Sus scrofa IF rod domain-containing protein (LOC100737030)

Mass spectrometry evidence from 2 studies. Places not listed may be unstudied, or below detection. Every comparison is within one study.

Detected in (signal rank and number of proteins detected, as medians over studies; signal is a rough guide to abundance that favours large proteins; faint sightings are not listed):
- stomach pylorus | #18 of 3000 (1 study)
- cecum | #20 of 3500 (1 study)
- ileum | #28 of 3300 (1 study)
- jejunum | #29 of 3500 (1 study)
- duodenum | #40 of 3500 (1 study)
- proximal colon | #49 of 3500 (1 study)
- distal colon | #60 of 3200 (1 study)
- stomach fundus | #62 of 2400 (1 study)
- ileal contents | #44 of 270 (1 study)